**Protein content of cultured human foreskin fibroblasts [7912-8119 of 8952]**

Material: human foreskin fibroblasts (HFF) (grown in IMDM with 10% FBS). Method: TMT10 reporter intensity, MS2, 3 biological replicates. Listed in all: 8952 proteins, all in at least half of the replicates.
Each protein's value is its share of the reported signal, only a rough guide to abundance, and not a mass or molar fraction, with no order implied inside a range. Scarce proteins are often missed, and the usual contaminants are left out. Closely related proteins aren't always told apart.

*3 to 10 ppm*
- ADAMTS2, A disintegrin and metalloproteinase with thrombospondin motifs 2
- ADAMTS4, A disintegrin and metalloproteinase with thrombospondin motifs 4
- ADPRH, ADP-ribosylhydrolase ARH1
- ALKBH3, Alpha-ketoglutarate-dependent dioxygenase alkB homolog 3
- ANKRD40, Ankyrin repeat domain-containing protein 40
- ANKRD44, Serine/threonine-protein phosphatase 6 regulatory ankyrin repeat subunit B
- AP4M1, AP-4 complex subunit mu-1
- AP5B1, AP-5 complex subunit beta-1
- APBA2, Amyloid-beta A4 precursor protein-binding family A member 2
- APBB1IP, Amyloid beta A4 precursor protein-binding family B member 1-interacting protein
- ARHGAP42, Rho GTPase-activating protein 42
- ASB3, Ankyrin repeat and SOCS box protein 3
- ASTN2, Astrotactin-2
- ASXL2, Putative Polycomb group protein ASXL2
- ATP6V1B1, V-type proton ATPase subunit B, kidney isoform
- BARGIN, Bargin
- BCL2L12, Bcl-2-like protein 12
- BCORL1, BCL-6 corepressor-like protein 1
- BIRC5, Baculoviral IAP repeat-containing protein 5
- BMPR2, Bone morphogenetic protein receptor type-2
- BTD, Biotinidase
- C9orf72, Guanine nucleotide exchange factor C9orf72
- CBR4, 3-oxoacyl-[acyl-carrier-protein] reductase
- CCDC28A, Coiled-coil domain-containing protein 28A
- CEP63, Centrosomal protein of 63 kDa
- CERS1, Ceramide synthase 1
- CHCHD7, Coiled-coil-helix-coiled-coil-helix domain-containing protein 7
- CLCN6, H(+)/Cl(-) exchange transporter 6
- CNNM4, Metal transporter CNNM4
- CNTN6, Contactin-6
- COL8A1, Collagen alpha-1(VIII) chain
- CRY1, Cryptochrome-1
- CUZD1, CUB and zona pellucida-like domain-containing protein 1
- CYGB, Cytoglobin
- CYP7B1, Cytochrome P450 7B1
- DCAF10, DDB1- and CUL4-associated factor 10
- DCN, Decorin
- DENND4A, C-myc promoter-binding protein
- DEPDC5, GATOR1 complex protein DEPDC5
- DNAAF9, Dynein axonemal assembly factor 9
- DNAJB9, DnaJ homolog subfamily B member 9
- DNAJC14, DnaJ homolog subfamily C member 14
- DNAJC6, Auxilin
- DNM3, Dynamin-3
- DOT1L, Histone-lysine N-methyltransferase, H3 lysine-79 specific
- DPF1, Zinc finger protein neuro-d4
- EFS, Embryonal Fyn-associated substrate
- EIF4E3, Eukaryotic translation initiation factor 4E type 3
- ELL2, RNA polymerase II elongation factor ELL2
- EMB, Embigin
- EME1, Structure-specific endonuclease subunit EME1
- ENTPD6, Ectonucleoside triphosphate diphosphohydrolase 6
- EPB41L4B, Band 4.1-like protein 4B
- FAM83F, Protein FAM83F
- FAN1, Fanconi-associated nuclease 1
- FANCF, Fanconi anemia group F protein
- FAR2, Fatty acyl-CoA reductase 2
- FBXO44, F-box only protein 44
- FBXO46, F-box only protein 46
- FIGNL2, Fidgetin-like protein 2
- FKTN, Ribitol-5-phosphate transferase FKTN
- FOXRED2, FAD-dependent oxidoreductase domain-containing protein 2
- FRMD5, FERM domain-containing protein 5
- FYN, Tyrosine-protein kinase Fyn
- GALNT11, Polypeptide N-acetylgalactosaminyltransferase 11
- GAS7, Growth arrest-specific protein 7
- HACD1, Very-long-chain (3R)-3-hydroxyacyl-CoA dehydratase 1
- HGSNAT, Heparan-alpha-glucosaminide N-acetyltransferase
- HSP90AB4P, Putative heat shock protein HSP 90-beta 4
- HSPBAP1, HSPB1-associated protein 1
- ICA1, Islet cell autoantigen 1
- KDF1, Keratinocyte differentiation factor 1
- KIFC3, Kinesin-like protein KIFC3
- KIZ, Centrosomal protein kizuna
- KLHDC2, Kelch domain-containing protein 2
- KLHL21, Kelch-like protein 21
- LNX2, Ligand of Numb protein X 2
- LPAR1, Lysophosphatidic acid receptor 1
- LRRC17, Leucine-rich repeat-containing protein 17
- MAPKAPK5, MAP kinase-activated protein kinase 5
- MARCHF7, E3 ubiquitin-protein ligase MARCHF7
- MBIP, MAP3K12-binding inhibitory protein 1
- MDM1, Nuclear protein MDM1
- MEA1, Male-enhanced antigen 1
- MED19, Mediator of RNA polymerase II transcription subunit 19
- MED31, Mediator of RNA polymerase II transcription subunit 31
- MED7, Mediator of RNA polymerase II transcription subunit 7
- MIDEAS, Mitotic deacetylase-associated SANT domain protein
- MLLT11, Protein AF1q
- MOCOS, Molybdenum cofactor sulfurase
- MRM1, rRNA methyltransferase 1, mitochondrial
- MRPL57, Large ribosomal subunit protein mL63
- MT-ND4, NADH-ubiquinone oxidoreductase chain 4
- MTFP1, Mitochondrial fission process protein 1
- MTMR7, Phosphatidylinositol-3-phosphate phosphatase MTMR7
- NLGN3, Neuroligin-3
- NPRL3, GATOR1 complex protein NPRL3
- NXT2, NTF2-related export protein 2
- OGFRL1, Opioid growth factor receptor-like protein 1
- OGG1, N-glycosylase/DNA lyase
- OPHN1, Oligophrenin-1
- PABIR1, PPP2R1A-PPP2R2A-interacting phosphatase regulator 1
- PACRGL, PACRG-like protein
- PAK3, Serine/threonine-protein kinase PAK 3
- PARP12, Protein mono-ADP-ribosyltransferase PARP12
- PBX3, Pre-B-cell leukemia transcription factor 3
- PCSK5, Proprotein convertase subtilisin/kexin type 5
- PDE6B, Rod cGMP-specific 3',5'-cyclic phosphodiesterase subunit beta
- PDZD4, PDZ domain-containing protein 4
- PEX7, Peroxisomal targeting signal 2 receptor
- PGAM2, Phosphoglycerate mutase 2
- PGS1, CDP-diacylglycerol--glycerol-3-phosphate 3-phosphatidyltransferase, mitochondrial
- PHF20, PHD finger protein 20
- PIGB, GPI alpha-1,2-mannosyltransferase 3
- PITPNM2, Membrane-associated phosphatidylinositol transfer protein 2
- PKDCC, Extracellular tyrosine-protein kinase PKDCC
- PKIG, cAMP-dependent protein kinase inhibitor gamma
- PLPPR3, Phospholipid phosphatase-related protein type 3
- POLE4, DNA polymerase epsilon subunit 4
- POU3F1, POU domain, class 3, transcription factor 1
- PPP1R14C, Protein phosphatase 1 regulatory subunit 14C
- PRDM10, PR domain zinc finger protein 10
- PREX2, Phosphatidylinositol 3,4,5-trisphosphate-dependent Rac exchanger 2 protein
- PRICKLE1, Prickle-like protein 1
- PRKCE, Protein kinase C epsilon type
- PRSS8, Prostasin
- PSMG3, Proteasome assembly chaperone 3
- PUS10, tRNA pseudouridine synthase Pus10
- R3HDM2, R3H domain-containing protein 2
- RAB33B, Ras-related protein Rab-33B
- RAB38, Ras-related protein Rab-38
- RAB3IP, Rab-3A-interacting protein
- RASSF1, Ras association domain-containing protein 1
- RBM18, Probable RNA-binding protein 18
- RECQL4, ATP-dependent DNA helicase Q4
- RENBP, N-acylglucosamine 2-epimerase
- RNF13, E3 ubiquitin-protein ligase RNF13
- RNF146, E3 ubiquitin-protein ligase RNF146
- RNF168, E3 ubiquitin-protein ligase RNF168
- RNF41, E3 ubiquitin-protein ligase NRDP1
- RPS6KA5, Ribosomal protein S6 kinase alpha-5
- RSPRY1, RING finger and SPRY domain-containing protein 1
- RTEL1, Regulator of telomere elongation helicase 1
- RTKN2, Rhotekin-2
- RUNDC1, RUN domain-containing protein 1
- RWDD4, RWD domain-containing protein 4
- SAPCD2, Suppressor APC domain-containing protein 2
- SBNO2, Protein strawberry notch homolog 2
- SC5D, Lathosterol oxidase
- SDC3, Syndecan-3
- SDHAF3, Succinate dehydrogenase assembly factor 3, mitochondrial
- SECISBP2L, Selenocysteine insertion sequence-binding protein 2-like
- SEMA6D, Semaphorin-6D
- SERPINA3, Alpha-1-antichymotrypsin
- SETD1B, Histone-lysine N-methyltransferase SETD1B
- SH2B1, SH2B adapter protein 1
- SHANK2
- SIMC1, SUMO-interacting motif-containing protein 1
- SLC39A13, Zinc transporter ZIP13
- SLC8A2, Sodium/calcium exchanger 2
- SLC9A6, Sodium/hydrogen exchanger 6
- SLCO4C1, Solute carrier organic anion transporter family member 4C1
- SMO, Protein smoothened
- SMPD2, Sphingomyelin phosphodiesterase 2
- SNX25, Sorting nexin-25
- SORCS2, VPS10 domain-containing receptor SorCS2
- STIL, SCL-interrupting locus protein
- SUPT20H, Transcription factor SPT20 homolog
- TAF11, Transcription initiation factor TFIID subunit 11
- TANGO2, Transport and Golgi organization protein 2 homolog
- TCEA2, Transcription elongation factor A protein 2
- TCTN2, Tectonic-2
- TEDC1, Tubulin epsilon and delta complex protein 1
- TIGD2, Tigger transposable element-derived protein 2
- TMEM120B, Transmembrane protein 120B
- TMEM168, Transmembrane protein 168
- TNKS2, Poly [ADP-ribose] polymerase tankyrase-2
- TPD52, Tumor protein D52
- TPD52L1, Tumor protein D53
- TRAPPC6A, Trafficking protein particle complex subunit 6A
- TRIM62, E3 ubiquitin-protein ligase TRIM62
- TTC31, Tetratricopeptide repeat protein 31
- TUFT1, Tuftelin
- TYRO3, Tyrosine-protein kinase receptor TYRO3
- UGT3A2, UDP-glucuronosyltransferase 3A2
- UMAD1, UBAP1-MVB12-associated (UMA)-domain containing protein 1
- USF1, Upstream stimulatory factor 1
- USP20, Ubiquitin carboxyl-terminal hydrolase 20
- USP44, Ubiquitin carboxyl-terminal hydrolase 44
- VGLL4, Transcription cofactor vestigial-like protein 4
- WDR53, WD repeat-containing protein 53
- YAE1, Protein YAE1 homolog
- YIPF6, Protein YIPF6
- ZBED6, Zinc finger BED domain-containing protein 6
- ZBTB2, Zinc finger and BTB domain-containing protein 2
- ZBTB38, Zinc finger and BTB domain-containing protein 38
- ZCCHC7, Zinc finger CCHC domain-containing protein 7
- ZFAND2B, AN1-type zinc finger protein 2B
- ZFHX3, Zinc finger homeobox protein 3
- ZMIZ2, Zinc finger MIZ domain-containing protein 2
- ZNF260, Zinc finger protein 260
- ZNF316, Zinc finger protein 316
- ZNF431, Zinc finger protein 431
- ZNF691, Zinc finger protein 691
- ZNF7, Zinc finger protein 7
- ZNF703, Zinc finger protein 703
- ZNF800, Zinc finger protein 800
- ZRANB3, DNA annealing helicase and endonuclease ZRANB3